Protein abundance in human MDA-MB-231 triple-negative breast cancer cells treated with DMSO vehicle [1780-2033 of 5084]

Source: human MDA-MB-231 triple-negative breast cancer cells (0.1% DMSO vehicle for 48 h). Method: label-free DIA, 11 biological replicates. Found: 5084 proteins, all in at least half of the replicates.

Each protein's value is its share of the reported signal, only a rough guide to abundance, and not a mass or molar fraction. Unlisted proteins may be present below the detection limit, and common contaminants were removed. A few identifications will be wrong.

| symbol | protein | amount (ppm) |
| --- | --- | --- |
| PPAT | Amidophosphoribosyltransferase | 82 |
| COL5A1 | Collagen alpha-1(V) chain | 82 |
| ZNHIT2 | Zinc finger HIT domain-containing protein 2 | 82 |
| RAB27A | Ras-related protein Rab-27A | 82 |
| TMEM70 | Transmembrane protein 70, mitochondrial | 81 |
| AKR1C2 | Aldo-keto reductase family 1 member C2 | 81 |
| HMGA1 | High mobility group protein HMG-I/HMG-Y | 81 |
| GFPT1 | Glutamine--fructose-6-phosphate aminotransferase [isomerizing] 1 | 81 |
| ATP6AP1 | V-type proton ATPase subunit S1 | 81 |
| ATP6V1E1 | V-type proton ATPase subunit E 1 | 81 |
| FAHD1 | Oxaloacetate tautomerase FAHD1, mitochondrial | 81 |
| RAVER1 | Ribonucleoprotein PTB-binding 1 | 81 |
| MRPL1 | Large ribosomal subunit protein uL1m | 81 |
| MRPL39 | Large ribosomal subunit protein mL39 | 81 |
| STAT3 | Signal transducer and activator of transcription 3 | 81 |
| PPIF | Peptidyl-prolyl cis-trans isomerase F, mitochondrial | 81 |
| HLA-B | HLA class I histocompatibility antigen, B alpha chain | 81 |
| TAP1 | Antigen peptide transporter 1 | 81 |
| NFIA | Nuclear factor 1 A-type | 81 |
| REXO2 | Oligoribonuclease, mitochondrial | 81 |
| DYNC1I2 | Cytoplasmic dynein 1 intermediate chain 2 | 81 |
| AP3S1 | AP-3 complex subunit sigma-1 | 81 |
| RNMT | mRNA cap guanine-N(7) methyltransferase | 81 |
| RTCA | RNA 3'-terminal phosphate cyclase | 81 |
| TRIM16 | Tripartite motif-containing protein 16 | 81 |
| PTK2 | Focal adhesion kinase 1 | 81 |
| PPFIBP1 | Liprin-beta-1 | 80 |
| SCAMP3 | Secretory carrier-associated membrane protein 3 | 80 |
| SYNPO | Synaptopodin | 80 |
| TMED5 | Transmembrane emp24 domain-containing protein 5 | 80 |
| ELP3 | Elongator complex protein 3 | 80 |
| TMEM97 | Sigma intracellular receptor 2 | 80 |
| COPS5 | COP9 signalosome complex subunit 5 | 80 |
| YAP1 | Transcriptional coactivator YAP1 | 80 |
| PRPF40A | Pre-mRNA-processing factor 40 homolog A | 80 |
| ARL3 | ADP-ribosylation factor-like protein 3 | 80 |
| RBX1 | E3 ubiquitin-protein ligase RBX1 | 80 |
| PUS1 | Pseudouridylate synthase 1 homolog | 80 |
| LYPLA2 | Acyl-protein thioesterase 2 | 80 |
| PPP1R14B | Protein phosphatase 1 regulatory subunit 14B | 80 |
| TSPO | Translocator protein | 80 |
| SCFD1 | Sec1 family domain-containing protein 1 | 80 |
| DNAJC13 | DnaJ homolog subfamily C member 13 | 80 |
| SCARB2 | Lysosome membrane protein 2 | 80 |
| PMVK | Phosphomevalonate kinase | 79 |
| ACADSB | Short/branched chain specific acyl-CoA dehydrogenase, mitochondrial | 79 |
| TBCD | Tubulin-specific chaperone D | 79 |
| PYCR1 | Pyrroline-5-carboxylate reductase 1, mitochondrial | 79 |
| PDAP1 | 28 kDa heat- and acid-stable phosphoprotein | 79 |
| UBE2R2 | Ubiquitin-conjugating enzyme E2 R2 | 79 |
| NFS1 | Cysteine desulfurase | 79 |
| RAB11B | Ras-related protein Rab-11B | 79 |
| RELA | Transcription factor p65 | 79 |
| MYH2 | Myosin-2 | 79 |
| GTF3C5 | General transcription factor 3C polypeptide 5 | 79 |
| RAP1GDS1 | Rap1 GTPase-GDP dissociation stimulator 1 | 79 |
| SCAMP4 | Secretory carrier-associated membrane protein 4 | 79 |
| DNAAF5 | Dynein axonemal assembly factor 5 | 79 |
| YIF1B | Protein YIF1B | 79 |
| GBA1 | Lysosomal acid glucosylceramidase | 79 |
| STAG2 | Cohesin subunit SA-2 | 79 |
| LRRC40 | Leucine-rich repeat-containing protein 40 | 79 |
| FTO | Alpha-ketoglutarate-dependent dioxygenase FTO | 79 |
| SPAG9 | C-Jun-amino-terminal kinase-interacting protein 4 | 79 |
| GGCX | Vitamin K-dependent gamma-carboxylase | 79 |
| PTPN11 | Tyrosine-protein phosphatase non-receptor type 11 | 79 |
| SLC29A1 | Equilibrative nucleoside transporter 1 | 78 |
| CDK7 | Cyclin-dependent kinase 7 | 78 |
| NUDT3 | Diphosphoinositol polyphosphate phosphohydrolase 1 | 78 |
| AAMP | Angio-associated migratory cell protein | 78 |
| PIEZO1 | Piezo-type mechanosensitive ion channel component 1 | 78 |
| UBL5 | Ubiquitin-like protein 5 | 78 |
| RAB23 | Ras-related protein Rab-23 | 78 |
| UCK2 | Uridine-cytidine kinase 2 | 78 |
| LRP1 | Prolow-density lipoprotein receptor-related protein 1 | 78 |
| RAB22A | Ras-related protein Rab-22A | 78 |
| BDH1 | D-beta-hydroxybutyrate dehydrogenase, mitochondrial | 78 |
| CA2 | Carbonic anhydrase 2 | 78 |
| RPUSD2 | Pseudouridylate synthase RPUSD2 | 78 |
| ATP6V1G1 | V-type proton ATPase subunit G 1 | 78 |
| CUL4B | Cullin-4B | 78 |
| RHOG | Rho-related GTP-binding protein RhoG | 78 |
| ACTR5 | Actin-related protein 5 | 77 |
| NEDD8 | Ubiquitin-like protein NEDD8 | 77 |
| GMFB | Glia maturation factor beta | 77 |
| COPE | Coatomer subunit epsilon | 77 |
| SEC23IP | SEC23-interacting protein | 77 |
| LUC7L | Putative RNA-binding protein Luc7-like 1 | 77 |
| GAR1 | H/ACA ribonucleoprotein complex subunit 1 | 77 |
| PLCB3 | 1-phosphatidylinositol 4,5-bisphosphate phosphodiesterase beta-3 | 77 |
| POLR2A | DNA-directed RNA polymerase II subunit RPB1 | 77 |
| RAD50 | DNA repair protein RAD50 | 77 |
| SETD7 | Histone-lysine N-methyltransferase SETD7 | 77 |
| XPNPEP3 | Xaa-Pro aminopeptidase 3 | 77 |
| RTL8C | Retrotransposon Gag-like protein 8C | 77 |
| SERPINE1 | Plasminogen activator inhibitor 1 | 77 |
| H1-10 | Histone H1.10 | 77 |
| FHOD1 | FH1/FH2 domain-containing protein 1 | 77 |
| EBNA1BP2 | Probable rRNA-processing protein EBP2 | 77 |
| UBE2D3 | Ubiquitin-conjugating enzyme E2 D3 | 76 |
| ARMC6 | Armadillo repeat-containing protein 6 | 76 |
| CEP44 | Centrosomal protein of 44 kDa | 76 |
| HMOX1 | Heme oxygenase 1 | 76 |
| MPRIP | Myosin phosphatase Rho-interacting protein | 76 |
| DDX23 | Probable ATP-dependent RNA helicase DDX23 | 76 |
| PCYT1A | Choline-phosphate cytidylyltransferase A | 76 |
| MAP1B | Microtubule-associated protein 1B | 76 |
| WRNIP1 | ATPase WRNIP1 | 76 |
| CPSF3 | Cleavage and polyadenylation specificity factor subunit 3 | 76 |
| AK3 | GTP:AMP phosphotransferase AK3, mitochondrial | 76 |
| TJP1 | Tight junction protein 1 | 76 |
| CBFB | Core-binding factor subunit beta | 76 |
| RPS6KA3 | Ribosomal protein S6 kinase alpha-3 | 76 |
| SHPRH | E3 ubiquitin-protein ligase SHPRH | 76 |
| CNP | 2',3'-cyclic-nucleotide 3'-phosphodiesterase | 76 |
| PSME4 | Proteasome activator complex subunit 4 | 76 |
| NUP133 | Nuclear pore complex protein Nup133 | 76 |
| UBE2Z | Ubiquitin-conjugating enzyme E2 Z | 75 |
| USP39 | Ubiquitin carboxyl-terminal hydrolase 39 | 75 |
| BBX | HMG box transcription factor BBX | 75 |
| TNS3 | Tensin-3 | 75 |
| NCAPG | Condensin complex subunit 3 | 75 |
| GSDMD | Gasdermin-D | 75 |
| CSPG4 | Chondroitin sulfate proteoglycan 4 | 75 |
| GET4 | Golgi to ER traffic protein 4 homolog | 75 |
| TGFB1 | Transforming growth factor beta-1 proprotein | 75 |
| PXK | PX domain-containing protein kinase-like protein | 75 |
| SLC30A1 | Proton-coupled zinc antiporter SLC30A1 | 75 |
| EXOSC1 | Exosome complex component CSL4 | 75 |
| GTF3C4 | General transcription factor 3C polypeptide 4 | 75 |
| LSM2 | U6 snRNA-associated Sm-like protein LSm2 | 75 |
| MRPS6 | Small ribosomal subunit protein bS6m | 75 |
| EXOSC5 | Exosome complex component RRP46 | 75 |
| CAPG | Macrophage-capping protein | 75 |
| TUT7 | Terminal uridylyltransferase 7 | 75 |
| NDRG1 | Protein NDRG1 | 75 |
| ATP6V0A1 | V-type proton ATPase 116 kDa subunit a 1 | 75 |
| UTRN | Utrophin | 74 |
| TYMP | Thymidine phosphorylase | 74 |
| PTGES2 | Prostaglandin E synthase 2 | 74 |
| NAA10 | N-alpha-acetyltransferase 10 | 74 |
| ACADM | Medium-chain specific acyl-CoA dehydrogenase, mitochondrial | 74 |
| FLOT2 | Flotillin-2 | 74 |
| BMS1 | Ribosome biogenesis protein BMS1 homolog | 74 |
| CLPTM1L | Lipid scramblase CLPTM1L | 74 |
| ELOVL5 | Very long chain fatty acid elongase 5 | 74 |
| DCAF13 | DDB1- and CUL4-associated factor 13 | 74 |
| XPO4 | Exportin-4 | 74 |
| SNX6 | Sorting nexin-6 | 74 |
| CDH6 | Cadherin-6 | 74 |
| FXR1 | RNA-binding protein FXR1 | 74 |
| RHOT2 | Mitochondrial Rho GTPase 2 | 73 |
| ADGRE5 | Adhesion G protein-coupled receptor E5 | 73 |
| COPS7A | COP9 signalosome complex subunit 7a | 73 |
| PAPSS1 | Bifunctional 3'-phosphoadenosine 5'-phosphosulfate synthase 1 | 73 |
| LPCAT1 | Lysophosphatidylcholine acyltransferase 1 | 73 |
| DNAJB11 | DnaJ homolog subfamily B member 11 | 73 |
| PRKCA | Protein kinase C alpha type | 73 |
| DENR | Density-regulated protein | 73 |
| LEMD3 | Inner nuclear membrane protein Man1 | 73 |
| ADPGK | ADP-dependent glucokinase | 73 |
| ELOC | Elongin-C | 73 |
| TMX2 | Thioredoxin-related transmembrane protein 2 | 73 |
| GATD3 | Glutamine amidotransferase-like class 1 domain-containing protein 3, mitochondrial | 73 |
| CA12 | Carbonic anhydrase 12 | 73 |
| SAFB2 | Scaffold attachment factor B2 | 73 |
| AP3D1 | AP-3 complex subunit delta-1 | 73 |
| RAB35 | Ras-related protein Rab-35 | 73 |
| ALDH16A1 | Aldehyde dehydrogenase family 16 member A1 | 73 |
| NFKB1 | Nuclear factor NF-kappa-B p105 subunit | 73 |
| GALK2 | N-acetylgalactosamine kinase | 73 |
| APOBEC3F | DNA dC->dU-editing enzyme APOBEC-3F | 73 |
| CTSC | Dipeptidyl peptidase 1 | 72 |
| EDC4 | Enhancer of mRNA-decapping protein 4 | 72 |
| GPD1L | Glycerol-3-phosphate dehydrogenase 1-like protein | 72 |
| POP1 | Ribonucleases P/MRP protein subunit POP1 | 72 |
| NIPSNAP2 | Protein NipSnap homolog 2 | 72 |
| KYAT3 | Kynurenine--oxoglutarate transaminase 3 | 72 |
| GOSR1 | Golgi SNAP receptor complex member 1 | 72 |
| NIPSNAP1 | Protein NipSnap homolog 1 | 72 |
| QTRT1 | Queuine tRNA-ribosyltransferase catalytic subunit 1 | 72 |
| HEBP1 | Heme-binding protein 1 | 72 |
| EIF2B1 | Translation initiation factor eIF2B subunit alpha | 72 |
| LAS1L | Ribosomal biogenesis protein LAS1L | 72 |
| CEPT1 | Choline/ethanolaminephosphotransferase 1 | 72 |
| TXLNA | Alpha-taxilin | 72 |
| ABHD16A | Phosphatidylserine lipase ABHD16A | 72 |
| UFC1 | Ubiquitin-fold modifier-conjugating enzyme 1 | 72 |
| RAB9A | Ras-related protein Rab-9A | 71 |
| MOV10 | Helicase MOV-10 | 71 |
| DYNC1LI1 | Cytoplasmic dynein 1 light intermediate chain 1 | 71 |
| BRIX1 | Ribosome biogenesis protein BRX1 homolog | 71 |
| LUZP1 | Leucine zipper protein 1 | 71 |
| PDXDC1 | Pyridoxal-dependent decarboxylase domain-containing protein 1 | 71 |
| RAE1 | mRNA export factor RAE1 | 71 |
| WLS | Protein wntless homolog | 71 |
| PTGR3 | Prostaglandin reductase 3 | 71 |
| ATOX1 | Copper transport protein ATOX1 | 71 |
| ATG9A | Autophagy-related protein 9A | 71 |
| USP4 | Ubiquitin carboxyl-terminal hydrolase 4 | 71 |
| SGSH | N-sulphoglucosamine sulphohydrolase | 71 |
| CPSF7 | Cleavage and polyadenylation specificity factor subunit 7 | 71 |
| NUP214 | Nuclear pore complex protein Nup214 | 71 |
| CBL | E3 ubiquitin-protein ligase CBL | 71 |
| PCCA | Propionyl-CoA carboxylase alpha chain, mitochondrial | 71 |
| DNASE2 | Deoxyribonuclease-2-alpha | 71 |
| RBM10 | RNA-binding protein 10 | 71 |
| LIMCH1 | LIM and calponin homology domains-containing protein 1 | 71 |
| RNPS1 | RNA-binding protein with serine-rich domain 1 | 70 |
| CHP1 | Calcineurin B homologous protein 1 | 70 |
| NSA2 | Ribosome biogenesis protein NSA2 homolog | 70 |
| RBFOX2 | RNA binding protein fox-1 homolog 2 | 70 |
| RO60 | RNA-binding protein RO60 | 70 |
| XRCC1 | DNA repair protein XRCC1 | 70 |
| TBRG4 | FAST kinase domain-containing protein 4 | 70 |
| MGAT2 | Alpha-1,6-mannosyl-glycoprotein 2-beta-N-acetylglucosaminyltransferase | 70 |
| CCDC6 | Coiled-coil domain-containing protein 6 | 70 |
| RAB4A | Ras-related protein Rab-4A | 70 |
| PLPBP | Pyridoxal phosphate homeostasis protein | 70 |
| CIAO1 | Probable cytosolic iron-sulfur protein assembly protein CIAO1 | 70 |
| TM9SF1 | Transmembrane 9 superfamily member 1 | 70 |
| GALNT7 | N-acetylgalactosaminyltransferase 7 | 70 |
| OGA | Protein O-GlcNAcase | 69 |
| TPX2 | Targeting protein for Xklp2 | 69 |
| ATP1B1 | Sodium/potassium-transporting ATPase subunit beta-1 | 69 |
| SLC2A3 | Solute carrier family 2, facilitated glucose transporter member 3 | 69 |
| PON2 | Serum paraoxonase/arylesterase 2 | 69 |
| MCU | Calcium uniporter protein, mitochondrial | 69 |
| WDR46 | WD repeat-containing protein 46 | 69 |
| NUDT4 | Diphosphoinositol polyphosphate phosphohydrolase 2 | 69 |
| TSR1 | Pre-rRNA-processing protein TSR1 homolog | 69 |
| NTMT1 | N-terminal Xaa-Pro-Lys N-methyltransferase 1 | 69 |
| WDR12 | Ribosome biogenesis protein WDR12 | 69 |
| TBCB | Tubulin-folding cofactor B | 69 |
| SEC16A | Protein transport protein Sec16A | 69 |
| PAK1IP1 | p21-activated protein kinase-interacting protein 1 | 69 |
| TTC4 | Tetratricopeptide repeat protein 4 | 69 |
| DCTD | Deoxycytidylate deaminase | 69 |
| PBDC1 | Protein PBDC1 | 68 |
| YTHDF3 | YTH domain-containing family protein 3 | 68 |
| FTH1 | Ferritin heavy chain | 68 |
| TSFM | Elongation factor Ts, mitochondrial | 68 |
| VPS13A | Intermembrane lipid transfer protein VPS13A | 68 |
| SF3A2 | Splicing factor 3A subunit 2 | 68 |
| ALG5 | Dolichyl-phosphate beta-glucosyltransferase | 68 |
| MCMBP | Mini-chromosome maintenance complex-binding protein | 68 |
| NDUFB9 | NADH dehydrogenase [ubiquinone] 1 beta subcomplex subunit 9 | 68 |
| NCBP2 | Nuclear cap-binding protein subunit 2 | 68 |
| IMPA2 | Inositol monophosphatase 2 | 68 |
| EXOSC3 | Exosome complex component RRP40 | 68 |
| ERC1 | ELKS/Rab6-interacting/CAST family member 1 | 68 |
| DIMT1 | Dimethyladenosine transferase | 68 |
| GNPDA2 | Glucosamine-6-phosphate deaminase 2 | 68 |
| SDAD1 | Protein SDA1 homolog | 68 |